Title: RNA-bound proteins captured by UV crosslinking in phenylephrine-treated neonatal rat cardiomyocytes

Cultured neonatal rat cardiomyocytes were treated with phenylephrine, an alpha1-adrenergic agonist that makes these cells grow in size and serves as a model of pathological cardiac hypertrophy. The cells were UV-irradiated to crosslink proteins to RNA in direct contact, and polyadenylated RNA was captured on oligo(dT) beads. Proteins co-purified from irradiated cells are compared with those from non-irradiated cells, which reveal background binding.

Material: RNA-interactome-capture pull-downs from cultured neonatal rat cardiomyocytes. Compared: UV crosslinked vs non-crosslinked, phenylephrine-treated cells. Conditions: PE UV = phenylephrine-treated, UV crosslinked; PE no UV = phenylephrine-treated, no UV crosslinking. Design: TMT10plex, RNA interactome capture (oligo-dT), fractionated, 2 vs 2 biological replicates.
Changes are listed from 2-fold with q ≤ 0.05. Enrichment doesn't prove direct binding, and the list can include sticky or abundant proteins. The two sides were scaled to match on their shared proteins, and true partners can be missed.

Of 661 proteins tested, 83 were enriched.

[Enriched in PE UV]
- Rps26 (Small ribosomal subunit protein eS26); 29-fold, 2/2 agree
- Rpl37-ps1 (Ribosomal protein L37); 27-fold, 2/2 agree
- Zc3h15 (Zinc finger CCCH domain-containing protein 15); 24-fold, 2/2 agree
- AKAP8L (Protein Akap8l); 23-fold, 2/2 agree
- SAMD4A (Protein Smaug homolog 1); 19-fold, 2/2 agree
- SUPV3L1 (ATP-dependent RNA helicase SUPV3L1, mitochondrial); 14-fold, 2/2 agree
- FMR1 (Fragile X mental retardation protein 1 homolog); 12-fold, 2/2 agree
- HNRNPA0 (Protein Hnrnpa0); 12-fold, 2/2 agree
- APOBEC3B (Protein Apobec3b); 12-fold, 2/2 agree
- RBM27 (Protein Rbm27); 11-fold, 2/2 agree
- Prpf38b (Pre-mRNA-splicing factor 38B); 11-fold, 2/2 agree
- A0A0G2JWR5 (Protein LOC103694865); 9.5-fold, 2/2 agree
- DHX29 (Protein Dhx29); 9.1-fold, 2/2 agree
- XRN2 (5'-3' exoribonuclease 2 (Predicted), isoform CRA_a); 9.1-fold, 2/2 agree
- Eif4h (Eukaryotic translation initiation factor 4H); 8.3-fold, 2/2 agree
- Gkap1 (G kinase-anchoring protein 1); 7.5-fold, 2/2 agree
- PURG (Protein Purg); 7.4-fold, 2/2 agree
- HNRNPDL (Heterogeneous nuclear ribonucleoprotein D-like); 7.1-fold, 2/2 agree
- Hnrnph2 (Heterogeneous nuclear ribonucleoprotein H2); 6.7-fold, 2/2 agree
- PURA (Transcriptional activator protein Pur-alpha); 6.3-fold, 2/2 agree
- MRPL37 (39S ribosomal protein L37, mitochondrial); 5.9-fold, 2/2 agree
- TARDBP (Protein Tardbp); 5.9-fold, 2/2 agree
- CNOT2 (Protein Cnot2); 5.7-fold, 2/2 agree
- RPS6 (40S ribosomal protein S6); 5.6-fold, 2/2 agree
- SRSF3 (Protein Srsf3); 5.6-fold, 2/2 agree
- TRIM25 (Protein Trim25); 5.4-fold, 2/2 agree
- MSI2 (Protein Msi2); 5.1-fold, 2/2 agree
- TRA2A (Protein Tra2a); 5.1-fold, 2/2 agree
- LSM14B (Protein Lsm14b); 4.9-fold, 2/2 agree
- PPIE (Peptidyl-prolyl cis-trans isomerase E); 4.6-fold, 2/2 agree
- HNRNPA2B1 (Heterogeneous nuclear ribonucleoproteins A2/B1); 4.4-fold, 2/2 agree
- Thrap3 (Thyroid hormone receptor-associated protein 3); 4.2-fold, 2/2 agree
- DIS3L2 (DIS3-like exonuclease 2); 4.1-fold, 2/2 agree
- RPS2 (Protein RGD1562399); 4.1-fold, 2/2 agree
- A0A0G2K2F6 (Uncharacterized protein); 3.8-fold, 2/2 agree
- Nono (Non-POU domain-containing octamer-binding protein); 3.7-fold, 2/2 agree
- A0A096MIU7 (40S ribosomal protein S24); 3.6-fold, 2/2 agree
- ALYREF (Protein Alyref); 3.6-fold, 2/2 agree
- PRPF4B (Serine/threonine-protein kinase PRP4 homolog); 3.6-fold, 2/2 agree
- Hnrnpa1 (Heterogeneous nuclear ribonucleoprotein A1); 3.6-fold, 2/2 agree
- EIF4G3 (Protein Eif4g3); 3.5-fold, 2/2 agree
- Ncl (Nucleolin); 3.5-fold, 2/2 agree
- SETD2 (Protein Setd2); 3.5-fold, 2/2 agree
- SRSF1 (Protein Srsf1); 3.4-fold, 2/2 agree
- Celf1 (CUGBP Elav-like family member 1); 3.3-fold, 2/2 agree
- Rpl18a (Large ribosomal subunit protein eL20); 3.3-fold, 2/2 agree
- MRPL19 (Protein Mrpl19); 3.2-fold, 2/2 agree
- PCBP4 (Protein Pcbp4); 3.1-fold, 2/2 agree
- SLTM (Protein Sltm); 3.1-fold, 2/2 agree
- EIF4G2 (Protein Eif4g2); 3.1-fold, 2/2 agree
- IGF2BP3 (Insulin-like growth factor 2, binding protein 3); 3-fold, 2/2 agree
- Metap2 (Methionine aminopeptidase 2); 3-fold, 2/2 agree
- Rpl5 (Large ribosomal subunit protein uL18); 2.9-fold, 2/2 agree
- DDX5 (DEAD (Asp-Glu-Ala-Asp) box polypeptide 5); 2.8-fold, 2/2 agree
- RBMS2 (Protein Rbms2); 2.8-fold, 2/2 agree
- Elavl1 (ELAV-like protein 1); 2.8-fold, 2/2 agree
- Snd1 (Staphylococcal nuclease domain-containing protein 1); 2.7-fold, 2/2 agree
- Rps3 (Small ribosomal subunit protein uS3); 2.7-fold, 2/2 agree
- Usp10 (Ubiquitin carboxyl-terminal hydrolase 10); 2.7-fold, 2/2 agree
- CKAP4 (Cytoskeleton-associated protein 4 (Predicted)); 2.6-fold, 2/2 agree
- SECISBP2 (SECIS binding protein 2, isoform CRA_a); 2.6-fold, 2/2 agree
- ZC3H7A (Protein Zc3h7a); 2.6-fold, 2/2 agree
- TIAL1 (Protein Tial1); 2.6-fold, 2/2 agree
- IGF2BP2 (Protein Igf2bp2); 2.5-fold, 2/2 agree
- RBM25L1 (Protein Rbm25l1); 2.5-fold, 2/2 agree
- RPL26 (Protein Rpl26-ps2); 2.5-fold, 2/2 agree
- HNRNPR (Heterogeneous nuclear ribonucleoprotein R); 2.5-fold, 2/2 agree
- Srsf6 (Serine/arginine-rich splicing factor 6); 2.4-fold, 2/2 agree
- Csde1 (Cold shock domain-containing protein E1); 2.4-fold, 2/2 agree
- SRSF7 (Protein Srsf7); 2.4-fold, 2/2 agree
- HNRNPAB (CArG-binding factor A); 2.4-fold, 2/2 agree
- Hnrnpc (Heterogeneous nuclear ribonucleoprotein C); 2.4-fold, 2/2 agree
- Ybx1 (Y-box-binding protein 1); 2.4-fold, 2/2 agree
- FAM168A (LOC361614 (Predicted), isoform CRA_a); 2.4-fold, 2/2 agree
- FUBP3 (Protein Fubp3); 2.3-fold, 2/2 agree
- EDF1 (Endothelial differentiation-related factor 1); 2.3-fold, 2/2 agree
- Mylk3 (Myosin light chain kinase 3); 2.3-fold, 2/2 agree
- SRP72 (Signal recognition particle subunit SRP72); 2.3-fold, 2/2 agree
- DDX3X (Protein Ddx3x); 2.1-fold, 2/2 agree
- UBAP2 (Protein Ubap2); 2.1-fold, 2/2 agree

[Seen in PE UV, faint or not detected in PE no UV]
- Rnps1 (RNA-binding protein with serine-rich domain 1); 2/2 replicates
- LUC7L2 (LUC7-like 2 (S. cerevisiae)); 2/2 replicates
- Rbmx (RNA-binding motif protein, X chromosome); 2/2 replicates

The enriched set is dominated by well-known RNA-binding proteins: ribosomal proteins, hnRNPs and splicing factors (SRSF3, TRA2A, RNPS1, LUC7L2, RBMX), regulators of translation and mRNA stability such as FMR1, SAMD4A (Smaug), EIF4H, DHX29, CNOT2 and XRN2, and HuR (Elavl1). The mitochondrial helicase SUPV3L1 and mitochondrial ribosomal proteins also appear, as polyadenylated mitochondrial transcripts are captured along with cytoplasmic mRNA by oligo(dT).